Title: KDSR (Uncharacterized protein), Gallus gallus [Q5ZKZ6]

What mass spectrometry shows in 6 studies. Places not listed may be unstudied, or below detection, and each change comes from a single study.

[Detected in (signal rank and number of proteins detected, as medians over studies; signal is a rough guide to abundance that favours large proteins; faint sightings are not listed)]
• liver  no. 2500 of 5300 (1 study)
• midbrain  no. 2800 of 5800 (1 study)
• brain  no. 3500 of 6300 (1 study)
• chondrogenic micromass culture  no. 3500 of 5900 (1 study)
• DT40 cells  no. 4200 of 6100 (1 study)

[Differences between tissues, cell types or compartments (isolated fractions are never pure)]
• migrasomes (collagen) vs cell body [Gallus gallus embryo cells]: 4.4x higher (n=3)